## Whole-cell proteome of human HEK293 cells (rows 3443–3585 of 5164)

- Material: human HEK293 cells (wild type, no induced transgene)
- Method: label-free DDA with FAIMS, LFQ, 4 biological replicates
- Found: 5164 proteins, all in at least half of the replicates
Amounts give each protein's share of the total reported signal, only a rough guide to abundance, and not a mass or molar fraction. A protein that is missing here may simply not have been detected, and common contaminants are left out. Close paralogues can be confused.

{"gene": "TOP3B", "accession": "O95985", "protein_name": "DNA topoisomerase 3-beta-1", "share (ppm)": 31, "detected_in": "4/4"}
{"gene": "NAXE", "accession": "Q8NCW5", "protein_name": "NAD(P)H-hydrate epimerase", "share (ppm)": 31, "detected_in": "4/4"}
{"gene": "NDUFS5", "accession": "O43920", "protein_name": "NADH dehydrogenase [ubiquinone] iron-sulfur protein 5", "share (ppm)": 31, "detected_in": "4/4"}
{"gene": "USP16", "accession": "Q9Y5T5", "protein_name": "Ubiquitin carboxyl-terminal hydrolase 16", "share (ppm)": 31, "detected_in": "4/4"}
{"gene": "ANLN", "accession": "Q9NQW6", "protein_name": "Anillin", "share (ppm)": 31, "detected_in": "4/4"}
{"gene": "NFIC", "accession": "P08651", "protein_name": "Nuclear factor 1 C-type", "share (ppm)": 31, "detected_in": "4/4"}
{"gene": "CEP135", "accession": "Q66GS9", "protein_name": "Centrosomal protein of 135 kDa", "share (ppm)": 31, "detected_in": "3/4"}
{"gene": "HIP1R", "accession": "O75146", "protein_name": "Huntingtin-interacting protein 1-related protein", "share (ppm)": 31, "detected_in": "4/4"}
{"gene": "BROX", "accession": "Q5VW32", "protein_name": "BRO1 domain-containing protein BROX", "share (ppm)": 31, "detected_in": "4/4"}
{"gene": "KLF16", "accession": "Q9BXK1", "protein_name": "Krueppel-like factor 16", "share (ppm)": 31, "detected_in": "4/4"}
{"gene": "TUBGCP6", "accession": "Q96RT7", "protein_name": "Gamma-tubulin complex component 6", "share (ppm)": 31, "detected_in": "4/4"}
{"gene": "TRAF2", "accession": "Q12933", "protein_name": "TNF receptor-associated factor 2", "share (ppm)": 31, "detected_in": "4/4"}
{"gene": "NSMCE4A", "accession": "Q9NXX6", "protein_name": "Non-structural maintenance of chromosomes element 4 homolog A", "share (ppm)": 31, "detected_in": "4/4"}
{"gene": "METTL2B/METTL2A", "accession": "Q6P1Q9", "protein_name": "tRNA N(3)-cytidine methyltransferase METTL2B", "share (ppm)": 30, "detected_in": "4/4"}
{"gene": "UBR1", "accession": "Q8IWV7", "protein_name": "E3 ubiquitin-protein ligase UBR1", "share (ppm)": 30, "detected_in": "4/4"}
{"gene": "PCYT2", "accession": "Q99447", "protein_name": "Ethanolamine-phosphate cytidylyltransferase", "share (ppm)": 30, "detected_in": "4/4"}
{"gene": "HUS1", "accession": "O60921", "protein_name": "Checkpoint protein HUS1", "share (ppm)": 30, "detected_in": "4/4"}
{"gene": "TWSG1", "accession": "Q9GZX9", "protein_name": "Twisted gastrulation protein homolog 1", "share (ppm)": 30, "detected_in": "4/4"}
{"gene": "MORC3", "accession": "Q14149", "protein_name": "MORC family CW-type zinc finger protein 3", "share (ppm)": 30, "detected_in": "4/4"}
{"gene": "ABCC1", "accession": "P33527", "protein_name": "Multidrug resistance-associated protein 1", "share (ppm)": 30, "detected_in": "4/4"}
{"gene": "EHMT2", "accession": "Q96KQ7", "protein_name": "Histone-lysine N-methyltransferase EHMT2", "share (ppm)": 30, "detected_in": "4/4"}
{"gene": "SLC6A15", "accession": "Q9H2J7", "protein_name": "Sodium-dependent neutral amino acid transporter B(0)AT2", "share (ppm)": 30, "detected_in": "4/4"}
{"gene": "MRPL58", "accession": "Q14197", "protein_name": "Large ribosomal subunit protein mL62", "share (ppm)": 30, "detected_in": "4/4"}
{"gene": "CENPM", "accession": "Q9NSP4", "protein_name": "Centromere protein M", "share (ppm)": 30, "detected_in": "4/4"}
{"gene": "MAP4K5", "accession": "Q9Y4K4", "protein_name": "Mitogen-activated protein kinase kinase kinase kinase 5", "share (ppm)": 30, "detected_in": "4/4"}
{"gene": "QSER1", "accession": "Q2KHR3", "protein_name": "Glutamine and serine-rich protein 1", "share (ppm)": 30, "detected_in": "4/4"}
{"gene": "EEFSEC", "accession": "P57772", "protein_name": "Selenocysteine-specific elongation factor", "share (ppm)": 30, "detected_in": "4/4"}
{"gene": "NAA35", "accession": "Q5VZE5", "protein_name": "N-alpha-acetyltransferase 35, NatC auxiliary subunit", "share (ppm)": 30, "detected_in": "4/4"}
{"gene": "DHX57", "accession": "Q6P158", "protein_name": "Putative ATP-dependent RNA helicase DHX57", "share (ppm)": 30, "detected_in": "4/4"}
{"gene": "TUT7", "accession": "Q5VYS8", "protein_name": "Terminal uridylyltransferase 7", "share (ppm)": 30, "detected_in": "4/4"}
{"gene": "GIT2", "accession": "Q14161", "protein_name": "ARF GTPase-activating protein GIT2", "share (ppm)": 30, "detected_in": "4/4"}
{"gene": "TSPAN13", "accession": "O95857", "protein_name": "Tetraspanin-13", "share (ppm)": 30, "detected_in": "4/4"}
{"gene": "ADGRE5", "accession": "P48960", "protein_name": "Adhesion G protein-coupled receptor E5", "share (ppm)": 30, "detected_in": "4/4"}
{"gene": "NCBP3", "accession": "Q53F19", "protein_name": "Nuclear cap-binding protein subunit 3", "share (ppm)": 30, "detected_in": "4/4"}
{"gene": "PUM2", "accession": "Q8TB72", "protein_name": "Pumilio homolog 2", "share (ppm)": 30, "detected_in": "4/4"}
{"gene": "CNOT7", "accession": "Q9UIV1", "protein_name": "CCR4-NOT transcription complex subunit 7", "share (ppm)": 30, "detected_in": "4/4"}
{"gene": "RAD54B", "accession": "Q9Y620", "protein_name": "DNA repair and recombination protein RAD54B", "share (ppm)": 30, "detected_in": "3/4"}
{"gene": "ITSN1", "accession": "Q15811", "protein_name": "Intersectin-1", "share (ppm)": 30, "detected_in": "4/4"}
{"gene": "TNFRSF10B", "accession": "O14763", "protein_name": "Tumor necrosis factor receptor superfamily member 10B", "share (ppm)": 30, "detected_in": "4/4"}
{"gene": "TAPBP", "accession": "O15533", "protein_name": "Tapasin", "share (ppm)": 30, "detected_in": "3/4"}
{"gene": "CARMIL1", "accession": "Q5VZK9", "protein_name": "F-actin-uncapping protein LRRC16A", "share (ppm)": 30, "detected_in": "4/4"}
{"gene": "SLC39A9", "accession": "Q9NUM3", "protein_name": "Zinc transporter ZIP9", "share (ppm)": 30, "detected_in": "4/4"}
{"gene": "CNN2", "accession": "Q99439", "protein_name": "Calponin-2", "share (ppm)": 30, "detected_in": "4/4"}
{"gene": "UCKL1", "accession": "Q9NWZ5", "protein_name": "Uridine-cytidine kinase-like 1", "share (ppm)": 30, "detected_in": "4/4"}
{"gene": "FYTTD1", "accession": "Q96QD9", "protein_name": "UAP56-interacting factor", "share (ppm)": 30, "detected_in": "4/4"}
{"gene": "ACSL1", "accession": "P33121", "protein_name": "Long-chain-fatty-acid--CoA ligase 1", "share (ppm)": 30, "detected_in": "4/4"}
{"gene": "BBX", "accession": "Q8WY36", "protein_name": "HMG box transcription factor BBX", "share (ppm)": 30, "detected_in": "3/4"}
{"gene": "CASP6", "accession": "P55212", "protein_name": "Caspase-6", "share (ppm)": 30, "detected_in": "4/4"}
{"gene": "SPECC1", "accession": "Q5M775", "protein_name": "Cytospin-B", "share (ppm)": 30, "detected_in": "4/4"}
{"gene": "SGF29", "accession": "Q96ES7", "protein_name": "SAGA-associated factor 29", "share (ppm)": 30, "detected_in": "4/4"}
{"gene": "PCCB", "accession": "P05166", "protein_name": "Propionyl-CoA carboxylase beta chain, mitochondrial", "share (ppm)": 30, "detected_in": "4/4"}
{"gene": "MRPS6", "accession": "P82932", "protein_name": "Small ribosomal subunit protein bS6m", "share (ppm)": 30, "detected_in": "4/4"}
{"gene": "FAM83D", "accession": "Q9H4H8", "protein_name": "Protein FAM83D", "share (ppm)": 30, "detected_in": "4/4"}
{"gene": "BAZ2A", "accession": "Q9UIF9", "protein_name": "Bromodomain adjacent to zinc finger domain protein 2A", "share (ppm)": 30, "detected_in": "4/4"}
{"gene": "OCLN", "accession": "Q16625", "protein_name": "Occludin", "share (ppm)": 30, "detected_in": "4/4"}
{"gene": "PCCA", "accession": "P05165", "protein_name": "Propionyl-CoA carboxylase alpha chain, mitochondrial", "share (ppm)": 30, "detected_in": "4/4"}
{"gene": "UBXN6", "accession": "Q9BZV1", "protein_name": "UBX domain-containing protein 6", "share (ppm)": 30, "detected_in": "4/4"}
{"gene": "OS9", "accession": "Q13438", "protein_name": "Protein OS-9", "share (ppm)": 30, "detected_in": "4/4"}
{"gene": "WNK2", "accession": "Q9Y3S1", "protein_name": "Serine/threonine-protein kinase WNK2", "share (ppm)": 30, "detected_in": "4/4"}
{"gene": "COMMD1", "accession": "Q8N668", "protein_name": "COMM domain-containing protein 1", "share (ppm)": 30, "detected_in": "4/4"}
{"gene": "WDR41", "accession": "Q9HAD4", "protein_name": "WD repeat-containing protein 41", "share (ppm)": 30, "detected_in": "4/4"}
{"gene": "ELMO2", "accession": "Q96JJ3", "protein_name": "Engulfment and cell motility protein 2", "share (ppm)": 30, "detected_in": "4/4"}
{"gene": "MAEA", "accession": "Q7L5Y9", "protein_name": "E3 ubiquitin-protein transferase MAEA", "share (ppm)": 30, "detected_in": "4/4"}
{"gene": "NEDD1", "accession": "Q8NHV4", "protein_name": "Protein NEDD1", "share (ppm)": 30, "detected_in": "4/4"}
{"gene": "UCK1", "accession": "Q9HA47", "protein_name": "Uridine-cytidine kinase 1", "share (ppm)": 30, "detected_in": "4/4"}
{"gene": "USP19", "accession": "O94966", "protein_name": "Ubiquitin carboxyl-terminal hydrolase 19", "share (ppm)": 30, "detected_in": "4/4"}
{"gene": "ATP11C", "accession": "Q8NB49", "protein_name": "Phospholipid-transporting ATPase IG", "share (ppm)": 30, "detected_in": "4/4"}
{"gene": "ARFIP2", "accession": "P53365", "protein_name": "Arfaptin-2", "share (ppm)": 30, "detected_in": "4/4"}
{"gene": "ANK3", "accession": "Q12955", "protein_name": "Ankyrin-3", "share (ppm)": 30, "detected_in": "4/4"}
{"gene": "USP13", "accession": "Q92995", "protein_name": "Ubiquitin carboxyl-terminal hydrolase 13", "share (ppm)": 30, "detected_in": "4/4"}
{"gene": "RBM12B", "accession": "Q8IXT5", "protein_name": "RNA-binding protein 12B", "share (ppm)": 30, "detected_in": "4/4"}
{"gene": "ABI2", "accession": "Q9NYB9", "protein_name": "Abl interactor 2", "share (ppm)": 30, "detected_in": "4/4"}
{"gene": "HECTD4", "accession": "Q9Y4D8", "protein_name": "Probable E3 ubiquitin-protein ligase HECTD4", "share (ppm)": 30, "detected_in": "4/4"}
{"gene": "LSS", "accession": "P48449", "protein_name": "Lanosterol synthase", "share (ppm)": 30, "detected_in": "4/4"}
{"gene": "GGPS1", "accession": "O95749", "protein_name": "Geranylgeranyl pyrophosphate synthase", "share (ppm)": 29, "detected_in": "4/4"}
{"gene": "MAP2K7", "accession": "O14733", "protein_name": "Dual specificity mitogen-activated protein kinase kinase 7", "share (ppm)": 29, "detected_in": "4/4"}
{"gene": "EXOC8", "accession": "Q8IYI6", "protein_name": "Exocyst complex component 8", "share (ppm)": 29, "detected_in": "4/4"}
{"gene": "AMZ2", "accession": "Q86W34", "protein_name": "Archaemetzincin-2", "share (ppm)": 29, "detected_in": "4/4"}
{"gene": "ABRAXAS2", "accession": "Q15018", "protein_name": "BRISC complex subunit Abraxas 2", "share (ppm)": 29, "detected_in": "4/4"}
{"gene": "SMC5", "accession": "Q8IY18", "protein_name": "Structural maintenance of chromosomes protein 5", "share (ppm)": 29, "detected_in": "4/4"}
{"gene": "SDCBP", "accession": "O00560", "protein_name": "Syntenin-1", "share (ppm)": 29, "detected_in": "4/4"}
{"gene": "RALGAPB", "accession": "Q86X10", "protein_name": "Ral GTPase-activating protein subunit beta", "share (ppm)": 29, "detected_in": "4/4"}
{"gene": "CASP9", "accession": "P55211", "protein_name": "Caspase-9", "share (ppm)": 29, "detected_in": "4/4"}
{"gene": "NIT1", "accession": "Q86X76", "protein_name": "Deaminated glutathione amidase", "share (ppm)": 29, "detected_in": "4/4"}
{"gene": "NARS2", "accession": "Q96I59", "protein_name": "Asparaginyl-tRNA synthetase", "share (ppm)": 29, "detected_in": "4/4"}
{"gene": "MRPS7", "accession": "Q9Y2R9", "protein_name": "Small ribosomal subunit protein uS7m", "share (ppm)": 29, "detected_in": "4/4"}
{"gene": "PRKACB", "accession": "P22694", "protein_name": "cAMP-dependent protein kinase catalytic subunit beta", "share (ppm)": 29, "detected_in": "3/4"}
{"gene": "MLLT1", "accession": "Q03111", "protein_name": "Protein ENL", "share (ppm)": 29, "detected_in": "4/4"}
{"gene": "PTGR1", "accession": "Q14914", "protein_name": "Prostaglandin reductase 1", "share (ppm)": 29, "detected_in": "4/4"}
{"gene": "HOXA13", "accession": "P31271", "protein_name": "Homeobox protein Hox-A13", "share (ppm)": 29, "detected_in": "3/4"}
{"gene": "RER1", "accession": "O15258", "protein_name": "Protein RER1", "share (ppm)": 29, "detected_in": "3/4"}
{"gene": "FOCAD", "accession": "Q5VW36", "protein_name": "Focadhesin", "share (ppm)": 29, "detected_in": "4/4"}
{"gene": "PIK3R4", "accession": "Q99570", "protein_name": "Phosphoinositide 3-kinase regulatory subunit 4", "share (ppm)": 29, "detected_in": "4/4"}
{"gene": "CBFA2T2", "accession": "O43439", "protein_name": "Protein CBFA2T2", "share (ppm)": 29, "detected_in": "4/4"}
{"gene": "PRKRIP1", "accession": "Q9H875", "protein_name": "PRKR-interacting protein 1", "share (ppm)": 29, "detected_in": "3/4"}
{"gene": "COQ7", "accession": "Q99807", "protein_name": "NADPH-dependent 3-demethoxyubiquinone 3-hydroxylase, mitochondrial", "share (ppm)": 29, "detected_in": "4/4"}
{"gene": "TERF2", "accession": "Q15554", "protein_name": "Telomeric repeat-binding factor 2", "share (ppm)": 29, "detected_in": "4/4"}
{"gene": "NT5C3A", "accession": "Q9H0P0", "protein_name": "Cytosolic 5'-nucleotidase 3A", "share (ppm)": 29, "detected_in": "4/4"}
{"gene": "ACSS1", "accession": "Q9NUB1", "protein_name": "Acetyl-coenzyme A synthetase 2-like, mitochondrial", "share (ppm)": 29, "detected_in": "4/4"}
{"gene": "TUBGCP5", "accession": "Q96RT8", "protein_name": "Gamma-tubulin complex component 5", "share (ppm)": 29, "detected_in": "4/4"}
{"gene": "ACOT8", "accession": "O14734", "protein_name": "Acyl-coenzyme A thioesterase 8", "share (ppm)": 29, "detected_in": "4/4"}
{"gene": "XRN1", "accession": "Q8IZH2", "protein_name": "5'-3' exoribonuclease 1", "share (ppm)": 29, "detected_in": "4/4"}
{"gene": "STAT5B/STAT5A", "accession": "P51692", "protein_name": "Signal transducer and activator of transcription 5B", "share (ppm)": 29, "detected_in": "4/4"}
{"gene": "ACSF2", "accession": "Q96CM8", "protein_name": "Medium-chain acyl-CoA ligase ACSF2, mitochondrial", "share (ppm)": 29, "detected_in": "4/4"}
{"gene": "MRPL30", "accession": "Q8TCC3", "protein_name": "Large ribosomal subunit protein uL30m", "share (ppm)": 29, "detected_in": "4/4"}
{"gene": "DCTD", "accession": "P32321", "protein_name": "Deoxycytidylate deaminase", "share (ppm)": 29, "detected_in": "4/4"}
{"gene": "SF3B5", "accession": "Q9BWJ5", "protein_name": "Splicing factor 3B subunit 5", "share (ppm)": 29, "detected_in": "4/4"}
{"gene": "GNB4", "accession": "Q9HAV0", "protein_name": "Guanine nucleotide-binding protein subunit beta-4", "share (ppm)": 29, "detected_in": "3/4"}
{"gene": "COA1", "accession": "Q9GZY4", "protein_name": "Cytochrome c oxidase assembly factor 1 homolog", "share (ppm)": 29, "detected_in": "4/4"}
{"gene": "SNX18", "accession": "Q96RF0", "protein_name": "Sorting nexin-18", "share (ppm)": 29, "detected_in": "4/4"}
{"gene": "CWC22", "accession": "Q9HCG8", "protein_name": "Pre-mRNA-splicing factor CWC22 homolog", "share (ppm)": 29, "detected_in": "4/4"}
{"gene": "MB21D2", "accession": "Q8IYB1", "protein_name": "Nucleotidyltransferase MB21D2", "share (ppm)": 29, "detected_in": "3/4"}
{"gene": "XPO4", "accession": "Q9C0E2", "protein_name": "Exportin-4", "share (ppm)": 29, "detected_in": "4/4"}
{"gene": "CAPN7", "accession": "Q9Y6W3", "protein_name": "Calpain-7", "share (ppm)": 29, "detected_in": "4/4"}
{"gene": "GBA1", "accession": "P04062", "protein_name": "Lysosomal acid glucosylceramidase", "share (ppm)": 29, "detected_in": "4/4"}
{"gene": "BRD8", "accession": "Q9H0E9", "protein_name": "Bromodomain-containing protein 8", "share (ppm)": 29, "detected_in": "4/4"}
{"gene": "B3GALT6", "accession": "Q96L58", "protein_name": "Beta-1,3-galactosyltransferase 6", "share (ppm)": 29, "detected_in": "4/4"}
{"gene": "COG6", "accession": "Q9Y2V7", "protein_name": "Conserved oligomeric Golgi complex subunit 6", "share (ppm)": 29, "detected_in": "4/4"}
{"gene": "KTI12", "accession": "Q96EK9", "protein_name": "Protein KTI12 homolog", "share (ppm)": 29, "detected_in": "4/4"}
{"gene": "STX17", "accession": "P56962", "protein_name": "Syntaxin-17", "share (ppm)": 29, "detected_in": "4/4"}
{"gene": "ARFGAP2", "accession": "Q8N6H7", "protein_name": "ADP-ribosylation factor GTPase-activating protein 2", "share (ppm)": 29, "detected_in": "4/4"}
{"gene": "COG2", "accession": "Q14746", "protein_name": "Conserved oligomeric Golgi complex subunit 2", "share (ppm)": 29, "detected_in": "4/4"}
{"gene": "GOLGA5", "accession": "Q8TBA6", "protein_name": "Golgin subfamily A member 5", "share (ppm)": 29, "detected_in": "4/4"}
{"gene": "TRIP11", "accession": "Q15643", "protein_name": "Thyroid receptor-interacting protein 11", "share (ppm)": 29, "detected_in": "4/4"}
{"gene": "CLASRP", "accession": "Q8N2M8", "protein_name": "CLK4-associating serine/arginine rich protein", "share (ppm)": 29, "detected_in": "4/4"}
{"gene": "DAGLB", "accession": "Q8NCG7", "protein_name": "Diacylglycerol lipase-beta", "share (ppm)": 29, "detected_in": "4/4"}
{"gene": "CEP350", "accession": "Q5VT06", "protein_name": "Centrosome-associated protein 350", "share (ppm)": 29, "detected_in": "4/4"}
{"gene": "KIF3A", "accession": "Q9Y496", "protein_name": "Kinesin-like protein KIF3A", "share (ppm)": 29, "detected_in": "4/4"}
{"gene": "FASTKD5", "accession": "Q7L8L6", "protein_name": "FAST kinase domain-containing protein 5, mitochondrial", "share (ppm)": 29, "detected_in": "4/4"}
{"gene": "ATAD2", "accession": "Q6PL18", "protein_name": "ATPase family AAA domain-containing protein 2", "share (ppm)": 29, "detected_in": "4/4"}
{"gene": "FHOD1", "accession": "Q9Y613", "protein_name": "FH1/FH2 domain-containing protein 1", "share (ppm)": 29, "detected_in": "4/4"}
{"gene": "CPSF4", "accession": "O95639", "protein_name": "Cleavage and polyadenylation specificity factor subunit 4", "share (ppm)": 29, "detected_in": "4/4"}
{"gene": "ATG9A", "accession": "Q7Z3C6", "protein_name": "Autophagy-related protein 9A", "share (ppm)": 29, "detected_in": "4/4"}
{"gene": "NFYA", "accession": "P23511", "protein_name": "Nuclear transcription factor Y subunit alpha", "share (ppm)": 29, "detected_in": "4/4"}
{"gene": "SBF1", "accession": "O95248", "protein_name": "Myotubularin-related protein 5", "share (ppm)": 29, "detected_in": "4/4"}
{"gene": "CDC34", "accession": "P49427", "protein_name": "Ubiquitin-conjugating enzyme E2 R1", "share (ppm)": 29, "detected_in": "4/4"}
{"gene": "SMARCB1", "accession": "Q12824", "protein_name": "SWI/SNF-related matrix-associated actin-dependent regulator of chromatin subfamily B member 1", "share (ppm)": 28, "detected_in": "4/4"}
{"gene": "FAM169A", "accession": "Q9Y6X4", "protein_name": "Soluble lamin-associated protein of 75 kDa", "share (ppm)": 28, "detected_in": "4/4"}
{"gene": "SPDL1", "accession": "Q96EA4", "protein_name": "Protein Spindly", "share (ppm)": 28, "detected_in": "4/4"}
{"gene": "WARS2", "accession": "Q9UGM6", "protein_name": "Tryptophan--tRNA ligase, mitochondrial", "share (ppm)": 28, "detected_in": "4/4"}
{"gene": "ECSIT", "accession": "Q9BQ95", "protein_name": "Evolutionarily conserved signaling intermediate in Toll pathway, mitochondrial", "share (ppm)": 28, "detected_in": "4/4"}
{"gene": "COL14A1", "accession": "Q05707", "protein_name": "Collagen alpha-1(XIV) chain", "share (ppm)": 28, "detected_in": "4/4"}
{"gene": "GALE", "accession": "Q14376", "protein_name": "UDP-glucose 4-epimerase", "share (ppm)": 28, "detected_in": "4/4"}